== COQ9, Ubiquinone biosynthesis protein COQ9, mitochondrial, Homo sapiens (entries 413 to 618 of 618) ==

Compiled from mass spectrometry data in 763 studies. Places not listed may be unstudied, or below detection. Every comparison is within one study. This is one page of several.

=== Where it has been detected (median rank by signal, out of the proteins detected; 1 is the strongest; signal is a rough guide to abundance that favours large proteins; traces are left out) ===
giant cell tumor of bone cells	#3900 of 7000 (1 study)
Ramos cells	#3800 of 6700 (2 studies, 3700 to 3900)
tumor pericytes	#3500 of 5600 (1 study)
iPSC-derived astrocytes (Homo sapiens with JC polyomavirus)	#4100 of 7600 (1 study)
retinal pigment epithelium	#3900 of 7100 (1 study)
lung adenocarcinoma cells	#4000 of 7100 (2 studies, 2100 to 5800)
HEK293T cells (Homo sapiens with Severe acute respiratory syndrome coronavirus 2)	#3400 of 5200 (1 study)
Panc 10.05 cells	#3500 of 5500 (1 study)
RS4;11 cells	#3600 of 5800 (1 study)
HBEC3-KT cells	#3200 of 4600 (1 study)
JeKo-1 cells	#3500 of 5500 (1 study)
RKO cells	#4000 of 7200 (2 studies, 3300 to 4800)
iPSC-derived myoblasts	#3600 of 5700 (1 study)
U1 cells (Homo sapiens with Human immunodeficiency virus 1)	#3800 of 6400 (1 study)
blood outgrowth endothelial cells	#4300 of 8300 (1 study)
astrocytes	#3600 of 5600 (1 study)
Huh7 cells (Homo sapiens with MERS coronavirus)	#3900 of 6900 (1 study)
PANC-1 cells	#4300 of 8200 (2 studies, 3600 to 5000)
T-ALL cells	#4100 of 7500 (1 study)
iPSC-derived neural cells	#4400 of 8300 (1 study)
MM.1S cells	#3500 of 5400 (7 studies, 2600 to 4000)
COR-L24 cells	#4400 of 8500 (1 study)
Huh7 cells	#4200 of 7500 (8 studies, middle half 3600 to 4800)
OPM-2 cells	#4300 of 8100 (1 study)
skin organoid epidermis	#4100 of 7100 (1 study)
NCI-H929 cells	#4500 of 8500 (1 study)
Hs 578T cells	#3700 of 5800 (1 study)
Mono-Mac-6 cells	#3700 of 6000 (1 study)
iPSC-derived neurons	#4000 of 6900 (3 studies, 3800 to 5500)
K029A cells	#4000 of 6600 (1 study)
colon cancer cells	#3800 of 6100 (1 study)
Jurkat cells	#4200 of 7500 (7 studies, 3100 to 4800)
SNU-423 cells	#4000 of 6600 (1 study)
synovial fibroblasts	#3800 of 6000 (1 study)
CD4+CCR6+ T cells	#3500 of 5000 (1 study)
ovarian clear cell carcinoma cells	#3900 of 6100 (1 study)
LM3 cells	#3600 of 5300 (1 study)
LPS141 cells	#4500 of 8200 (1 study)
RCC4 cells	#4000 of 6300 (1 study)
umbilical vein endothelial cells	#3900 of 6200 (2 studies, 3700 to 4200)
organotypic epidermis	#4100 of 6700 (1 study)
HMC3 cells	#4500 of 8100 (2 studies, 4300 to 4800)
UT-7 cells	#3900 of 5900 (1 study)
MD55A3 cells	#4400 of 7700 (1 study)
Huh7 cells (Homo sapiens with SARS coronavirus)	#4100 of 6500 (1 study)
embryonic stem cells	#4600 of 8100 (4 studies, 3200 to 5200)
D283 Med cells	#5000 of 9600 (1 study)
anterior lens capsule	#3800 of 5500 (1 study)
liver sinusoidal endothelial cells	#4300 of 6800 (1 study)
MM6 cells	#4000 of 5900 (1 study)
foreskin fibroblasts	#4400 of 7200 (1 study)
SW1990 cells	#4400 of 7000 (1 study)
melanoma	#4500 of 7300 (1 study)
bone marrow mesenchymal stem cells	#4400 of 7100 (1 study)
hepatic stellate cells	#4200 of 6400 (1 study)
choroid plexus organoids	#4200 of 6300 (1 study)
NALM-6 cells	#4800 of 8100 (1 study)
cancer-associated fibroblasts	#4300 of 6400 (1 study)
lentoid bodies	#5000 of 8700 (1 study)
thoracic aorta	#4400 of 6800 (1 study)
osteoblasts	#4500 of 7100 (1 study)
induced pluripotent stem cells	#4900 of 8000 (7 studies, 4200 to 5800)
H441 cells	#4900 of 7700 (2 studies, 4300 to 5500)
HT-1080 cells	#5100 of 8200 (3 studies, 3200 to 5100)
kidney tubular epithelial cells	#5400 of 9200 (1 study)
jejunal enteroids	#4700 of 6700 (1 study)
NCI-H1568 cells	#4900 of 7200 (1 study)
hippocampal graft (Homo sapiens with Mus musculus)	#5300 of 7600 (1 study)

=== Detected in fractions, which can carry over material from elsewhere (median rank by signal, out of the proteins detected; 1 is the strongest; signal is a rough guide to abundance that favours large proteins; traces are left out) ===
skeletal muscle, mitochondria-enriched fraction	#170 of 1100 (1 study)
SH-SY5Y cells, cell surface	#440 of 2300 (1 study)
U2OS cells, mitochondria-enriched membranes	#650 of 3900 (1 study)
SH-SY5Y cells, mitochondria	#600 of 3000 (1 study)
P493-6 cells, membranes	#600 of 2700 (1 study)
HEK293T cells, mitochondria	#610 of 2700 (2 studies, 470 to 760)
K562 cells, mitochondria	#660 of 3100 (1 study)
MOLM-13 cells, mitochondria	#570 of 2100 (1 study)
SHEP21N cells, membranes	#770 of 3200 (1 study)
liver, low-speed pellet	#880 of 3600 (1 study)
HEK293 cells, mitochondria	#880 of 3100 (6 studies, 320 to 1500)
U2OS cells, mitochondrial membranes	#1100 of 3600 (1 study)

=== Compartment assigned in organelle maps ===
mitochondrion	NCI-H1975 cells, Flp-In 293 cells, MRC-5 cells, fibroblasts, HFFF2 cells, U2OS cells, liver, HEK293 cells, SGBS adipocytes, THP-1 cells, iNeurons, iPSC-CMs, A549 cells

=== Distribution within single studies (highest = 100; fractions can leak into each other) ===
biliary tract cancer cell lines 100, autonomic ganglia cancer cell lines 56, esophagus cancer cell lines 50, large intestine cancer cell lines 48, down to thyroid cancer cells 24
SK-BR-3 cells 100, HCC70 cells 61, HCC1937 cells 56, HCC1954 cells 52, down to MCF7 cells 39
hepatocytes 100, Kupffer cells 22, liver sinusoidal endothelial cells 4, hepatic stellate cells 4
HL-60 cells 100, ME-1 cells 82, OCI-AML3 cells 68, Kasumi-1 cells 68, down to MM6 cells 21
Kasumi-10 cells 100, COG-LL-402h cells 84, MHH-CALL-4 cells 83, TMD5 cells 80, down to MOLT-3 cells 38
TT cells 100, KYSE-270 cells 91, SU.86.86 cells 53, COR-L24 cells 29
CAL-33 cells 100, SK-N-AS cells 83, HEK293T cells 82, Jurkat cells 49
HLE cells 100, SNU-182 cells 78, HepG2 cells 71, HuH-1 cells 69, down to Huh7 cells 18
NCI-H2030 cells 100, K562 cells 62, SK-MEL-2 cells 54, A431 cells 52, down to LPS141 cells 27
MIA PaCa-2 cells 100, AsPC-1 cells 59, HPAC cells 59, Panc 10.05 cells 43, down to PANC-1 cells 26
HLE cells 100, SNU-182 cells 78, HepG2 cells 71, HuH-1 cells 70, down to Huh7 cells 18
MCF10A cells 100, BT-549 cells 6, MDA-MB-231 cells 2
fractions of MDA-MB-231 cells: motile vesicles 100, large extracellular vesicles 43, blebbisomes 41, small extracellular vesicles 4

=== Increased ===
thalidomide-degrader-resistant vs parental [human A1847 ovarian cancer cells]: 1.5× (n=4)
vemurafenib (24 h) vs untreated [human A375 melanoma cells]: 2× (n=3)
SARS-CoV-2 infection vs mock [primary human brain astrocytes cultured from healthy cortical tissue]: 1.5× (n=3)
HIV-1 and SARS-CoV-2 co-infection vs mock [primary human brain astrocytes cultured from healthy cortical tissue]: 1.5× (n=3)
adipogenic differentiation (14 days) vs undifferentiated [human bone marrow-derived mesenchymal stromal cells expanded in culture]: 4× (n=5)
cortical organoids (IDMA medium) vs undifferentiated iPSCs [10-week cortical organoids differentiated from human induced pluripotent stem cells vs human induced pluripotent stem cells (UCLiOO017-A-1 line)]: 2.4× (n=3)
60 days of differentiation vs undifferentiated stem cells [human neocortex-derived neuroepithelial stem cell cultures]: 1.7× (n=3)
90 days of differentiation vs undifferentiated stem cells [human neocortex-derived neuroepithelial stem cell cultures]: 2× (n=3)
rosiglitazone vs solvent control [adipocytes differentiated in culture from stromal vascular fraction cells of human subcutaneous adipose tissue]: 7.9× (n=7)
Barrett's esophagus vs normal esophagus [esophageal biopsies from humans]: 3.2× (n=5)
STIL vs FOXJ1-negative epithelium [laser-microdissected epithelial cells from human fallopian tube lesions and high-grade serous carcinoma]: 1.8× (n=8)
hydrocortisone (2.75 µM, 48 h) vs vehicle [human H1944 lung adenocarcinoma cells grown after hormone deprivation]: 1.9× (n=3)
gefitinib-resistant HCC827/GR vs parental HCC827 [human HCC827 lung adenocarcinoma cells]: 2.1× (n=3)
hypoxia (1% O2, 1 week) vs normoxia (21% O2) [human HEK293 wild-type cells]: 2.3× (n=3)
narciclasine (24 h) vs DMSO [human HMC3 microglial cells]: 1.6× (n=3)
Torin2 (24 h) vs DMSO [human HMC3 microglial cells]: 2.2× (n=3)
PHD2 and GSTP1 double knockout vs control [human HT29 colorectal cancer cells]: 1.6× (n=3)
Inflachromene (5 days) vs untreated [proliferative early-passage human IMR90 lung fibroblasts]: 2.1× (n=3)
day 7 of neuronal induction vs undifferentiated iPSCs [human iPSC-derived cells carrying doxycycline-inducible NGN2, cultured feeder-free]: 1.8× (n=3)
day 14 of neuronal induction vs undifferentiated iPSCs [human iPSC-derived cells carrying doxycycline-inducible NGN2, cultured feeder-free]: 1.6× (n=3)
day 60 vs day 5 of maturation, wild type [human iPSC-derived cardiomyocytes]: 7.3× (n=3)
day 60 vs day 5 of maturation, cTnC D65A mutant [human iPSC-derived cardiomyocytes]: 5.1× (n=3)
HSV-1 (MOI 1, 5 days) vs mock infection [human iPSC-derived (KOLF2.1J) neurons differentiated for 21 days]: 1.5× (n=3)
day 13 of differentiation vs day 0 iPSCs [human Ff-I01 iPSCs differentiated into hepatocyte-like cells in 2D culture]: 1.4× (n=3)
day 17 of differentiation vs day 0 iPSCs [human Ff-I01 iPSCs differentiated into hepatocyte-like cells in 2D culture]: 1.6× (n=2)
apical-out suspension culture vs Matrigel culture, both in differentiation medium for 6 days [human jejunal enteroids derived from adult stem cells]: 15× (n=4)
PMA vs untreated, in SNORD91A-inactivated cells [human K562 cells with SNORD91A gene inactivated]: 1.5× (n=4)
differentiation day 1 (24 h) vs proliferating myoblasts (day -1) [immortalized human KM155C25 skeletal muscle satellite cells]: 1.4× (n=3)
differentiation day 2 (48 h) vs proliferating myoblasts (day -1) [immortalized human KM155C25 skeletal muscle satellite cells]: 1.6× (n=3)
differentiation day 3 (72 h) vs proliferating myoblasts (day -1) [immortalized human KM155C25 skeletal muscle satellite cells]: 2× (n=3)
differentiation day 4 (96 h) vs proliferating myoblasts (day -1) [immortalized human KM155C25 skeletal muscle satellite cells]: 2.2× (n=3)
hepatocellular carcinoma vs intrahepatic cholangiocarcinoma on normal liver [fresh-frozen tumour tissue from patients with liver or bile duct cancers]: 2.7× (n=6)
tamoxifen-resistant (TAMR) cells with 4-hydroxytamoxifen vs parental cells in normal medium [human MCF7 breast cancer cells]: 1.5× (n=3)
doxycycline-induced EWSR1-FLI1 knockdown vs untreated [human MHH-ES-1 Ewing sarcoma cells with doxycycline-inducible EWSR1-FLI1 shRNA]: 1.6× (n=3)
E14 (1 µM, 18 h) vs DMSO [human MM.1S multiple myeloma cells]: 1.9× (n=4)
crenolanib plus HPI-1 combination vs DMSO control [human MOLM-14 acute myeloid leukemia cells]: 1.3× (n=3)
IGF1 supplementation vs none, day 8 of differentiation [primary human myotubes differentiated in culture from skeletal muscle myoblasts in serum-free medium]: 2.6× (n=4)
IGF1 supplementation vs none, day 9 of differentiation [primary human myotubes differentiated in culture from skeletal muscle myoblasts in serum-free medium]: 2.5× (n=4)
IGF1 supplementation vs none, day 10 of differentiation [primary human myotubes differentiated in culture from skeletal muscle myoblasts in serum-free medium]: 2.4× (n=4)
day 10 vs day 1 of differentiation, with IGF1 [primary human myotubes differentiated in culture from skeletal muscle myoblasts in serum-free medium]: 4.8× (n=4)
day 59 duct-like organoids vs day 13 pancreatic progenitors [pancreatic cells differentiated in vitro from human embryonic stem cell line HUES8]: 2.6× (n=3)
500 nM brequinar (7 days) vs DMSO [human PaTu-8902 pancreatic cancer cells]: 1.4× (n=3)
5 uM brequinar (24 h) vs DMSO [human PaTu-8988T pancreatic cancer cells]: 1.6× (n=3)
10 µM TBBPA vs DMSO (8 days) [in vitro differentiated human SGBS adipocytes]: 1.6× (n=4)
retinoic acid (7 days) vs vehicle [human SH-SY5Y neuroblastoma cells]: 2.6× (n=3)
differentiated vs undifferentiated, wild type [human SH-SY5Y neuroblastoma cells]: 2.1× (n=3)
retinoic acid in 10% FBS for 6 days vs undifferentiated [human SH-SY5Y neuroblastoma cells]: 1.6× (n=3)
differentiation for 10 days vs undifferentiated, wild type [human SH-SY5Y neuroblastoma cells]: 7× (n=3)
FB23-2 (8 µM, 24 h) vs DMSO [patient-derived SU-DIPGXIII diffuse midline glioma cells]: 1.9× (n=3)
MVA infection (12 h) vs mock-infected (12 h) [PMA-differentiated human THP-1 macrophages]: 1.4× (n=2)
MVA infection with cytosine arabinoside (12 h) vs mock-infected (12 h) [PMA-differentiated human THP-1 macrophages]: 1.4× (n=2)
PMA-differentiated M0 macrophages vs undifferentiated THP-1 monocytes [PMA-differentiated human THP-1 macrophages vs human THP-1 cells]: 2.3× (n=3)
TA shRNA knockdown vs no knockdown, both with doxycycline for 9 days [human WaGa Merkel cell carcinoma cells]: 1.6× (n=3)

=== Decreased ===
22Rv1 prostate cancer cells vs benign RWPE-1 cells, both in MEM [human 22Rv1 prostate cancer cells vs human RWPE-1 benign prostate epithelial cells]: 2.1× (n=3)
TYW2 knockout vs wild type [human A375 melanoma cells]: 1.9× (n=6)
BRAF-inhibitor-resistant A375R vs parental A375, both DMSO-treated [BRAF-inhibitor-resistant human A375R melanoma cells selected with PLX4032 vs human A375 melanoma cells]: 1.6× (n=4)
EBV infection (2 days) vs uninfected [primary B cells isolated from human peripheral blood and cultured]: 1.7× (n=3)
EBV infection (4 days) vs uninfected [primary B cells isolated from human peripheral blood and cultured]: 2× (n=3)
EBV infection (7 days) vs uninfected [primary B cells isolated from human peripheral blood and cultured]: 1.8× (n=3)
EBV infection (14 days) vs uninfected [primary B cells isolated from human peripheral blood and cultured]: 1.7× (n=3)
EBV infection (28 days) vs uninfected [primary B cells isolated from human peripheral blood and cultured]: 1.8× (n=3)
triple-negative breast tumor vs matched adjacent non-tumor tissue [surgically resected breast tissue from patients with triple-negative breast cancer]: 1.5× (n=9)
BT-549 triple-negative breast cancer cells vs non-tumorigenic MCF-10A cells [human BT-549 breast cancer cells vs human MCF-10A breast epithelial cells]: 17× (n=9)
3D culture vs 2D culture [human C3A hepatocellular carcinoma cells]: 1.5× (n=3)
hESC-macrophage engraftment vs no macrophages, day 3 [engineered cardiac microtissues from human embryonic stem cell-derived cardiomyocytes and fibroblasts]: 1.5× (n=7)
STBD1 siRNA knockdown vs control siRNA [human clear cell renal cell carcinoma (ccRCC) cell line cells]: 1.9× (n=3)
inflamed Crohn's disease vs non-IBD control [colon mucosa from surgical resections of humans]: 1.6× (n=8)
colorectal cancer vs adenoma [colorectal carcinoma tissue vs colorectal adenoma tissue]: 1.8× (n=30)
colorectal adenocarcinoma vs matched benign colonic mucosa [colorectal adenocarcinoma tissue of colorectal cancer patients vs colonic mucosa of colorectal cancer patients]: 1.9× (n=15)
p62 knockdown vs control shRNA [cultured human cancer cells carrying mutant p53 R273H]: 1.5× (n=2)
GC7 vs untreated [human DU145 prostate cancer cells]: 2.4× (n=3)
5 µM FRB44 vs untreated [patient-derived GNS166 glioma stem cells cultured as adherent neural stem cell cultures]: 1.8× (n=4)
5 µM FRB56 vs untreated [patient-derived GNS166 glioma stem cells cultured as adherent neural stem cell cultures]: 1.8× (n=4)
IL-1β vs vehicle control [human HaCaT keratinocyte cell pellets]: 1.6× (n=5)
Barth syndrome vs non-failing donors [left ventricular heart tissue of humans]: 2.7× (n=13)
Orf9b expression vs mock, in TOM70 knockdown cells [human HEK293 cells grown on glucose medium]: quantified only in TOM70 KD mock (n=4)
GTPBP8 knockout vs wild type [mitochondria isolated from human HEK293 cells]: 2.5× (n=3)
COX6B1 knockout vs wild type [human HEK293 cells]: 2.7× (n=3)
ATP5F1B knockout vs wild type [human HEK293 cells]: 2.1× (n=3)
MG132 vs DMSO in cysteine-free medium [human HEK293T cells]: 1.6× (n=4)
HNF4A DNA-binding domain deletion vs wild type, at day 16 [immature hepatocytes (day 16 of differentiation) derived from human embryonic stem cells]: 1.6× (n=4)
replicative senescent vs proliferative, both ATP-supplemented [NP-40-insoluble fraction of human IMR90 lung fibroblasts]: 2.9× (n=4)
hydrogen peroxide (2 h, lysed 24 h later) vs untreated [proliferative early-passage human IMR90 lung fibroblasts]: 1.7× (n=3)
Crohn's disease vs healthy control [intestinal biopsies (ileum or colon) from newly diagnosed, treatment-naive patients and healthy controls]: 3.3× (n=67)
day 4 of differentiation vs day 0 iPSCs [human Ff-I01 iPSCs differentiated into hepatocyte-like cells in 2D culture]: 1.9× (n=2)
hepatocellular carcinoma tumor vs adjacent non-tumor tissue [liver tissue from patients with hepatocellular carcinoma]: 2.7× (n=124)
hepatocellular carcinoma tumor vs matched adjacent non-tumor tissue [liver tissue of hepatocellular carcinoma patients]: 2.8× (n=8)
lymphocyte-rich hepatocellular carcinoma vs adjacent normal tissue [formalin-fixed paraffin-embedded liver tissue from patients with hepatocellular carcinoma]: 2.7× (n=13)
LNCaP prostate cancer cells vs benign RWPE-1 cells, both in MEM [human LNCaP prostate cancer cells vs human RWPE-1 benign prostate epithelial cells]: 1.7× (n=3)
TGF-β1 (10 days) vs untreated [human MCF10A cells]: 1.4× (n=2)
FGF4 (24 h) vs control [human MCF-7 breast cancer cells]: 1.7× (n=3)
TR-57 (150 nM, 48 h) vs DMSO vehicle [human MDA-MB-231 triple-negative breast cancer cells]: 2.7× (n=11)
MDA-MB-231 triple-negative breast cancer cells vs non-tumorigenic MCF-10A cells [human MDA-MB-231 breast cancer cells vs human MCF-10A breast epithelial cells]: 62× (n=9)
pancreatic ductal adenocarcinoma vs normal [formalin-fixed paraffin-embedded pancreas tissue from people]: quantified only in normal (n=9)
PC3 prostate cancer cells vs benign RWPE-1 cells, both in MEM [human PC3 prostate cancer cells vs human RWPE-1 benign prostate epithelial cells]: 4.6× (n=3)
STAU1 knockdown vs control [human RD embryonal rhabdomyosarcoma cells]: 2.1× (n=3)
48 h after enzymatic dissociation vs undissociated monolayer [human induced pluripotent stem cell-derived retinal pigment epithelium monolayers]: 1.4× (n=3)
palbociclib alone (enlarged) vs palbociclib plus Torin1 for 6 days [human RPE1 cells arrested in G1 with palbociclib]: 1.5× (n=3)
7 days after wounding vs 1 day after wounding [full-thickness skin biopsies from leg wounds of healthy older adults]: 1.3× (n=14)
temozolomide for 21 days vs untreated [human U251 glioblastoma cells under continuous temozolomide treatment]: 1.8× (n=5)

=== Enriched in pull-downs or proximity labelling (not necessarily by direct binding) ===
anti-SSBP1 antibody vs control IgG [antibody-guided proximity-labeling pull-downs from human HEK293T cells]: quantified only in SSBP1 antibody (n=3)

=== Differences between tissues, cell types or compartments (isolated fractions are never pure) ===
primary adipocytes vs stromal vascular fraction [Homo sapiens]: 1.6× higher (n=7)
cancer-associated fibroblasts vs cancer cell lines [Homo sapiens]: 2.2× lower (n=3)
membrane/organelle fraction vs cytosol, resting cells [Homo sapiens CD4+ T cells]: 5.2× higher (n=3)
microsomes vs cell lysate [human HEK293T cells expressing cleavable epitope-tagged REEP5]: 4.2× lower (n=3)
microsomes vs cell lysate [human HEK293T cells expressing cleavable epitope-tagged SEC61b]: 5× lower (n=3)
hepatic stellate cells vs hepatocytes [Homo sapiens]: 24× lower (n=3)
HepG2 cells vs PH5CH hepatocytes [Homo sapiens]: 2× higher (n=3)
HT-29 cells vs iPSCs [Homo sapiens]: 3.1× higher (n=3)
liver sinusoidal endothelial cells vs hepatocytes [Homo sapiens]: 25× lower (n=3)
MoVes vs small EVs [extracellular vesicles from human MDA-MB-231 breast cancer cells]: 26× higher (n=3)
PC3 vs 22RV1 cells, both vehicle controls in full medium [Homo sapiens]: 3.9× lower (n=2)